Os12g0502500, Os12g0502500 protein, Oryza sativa

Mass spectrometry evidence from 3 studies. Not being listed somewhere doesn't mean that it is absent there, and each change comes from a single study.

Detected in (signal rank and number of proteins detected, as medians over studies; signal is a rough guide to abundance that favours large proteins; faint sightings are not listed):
- seedling; rank 2300 of 4200 (1 study)
- leaf; rank 3500 of 7700 (2 studies, 2900 to 4000)
- seed; rank 3600 of 6000 (1 study)

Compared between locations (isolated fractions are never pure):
- seed vs leaf [Oryza sativa]: 1.6x lower (n=3)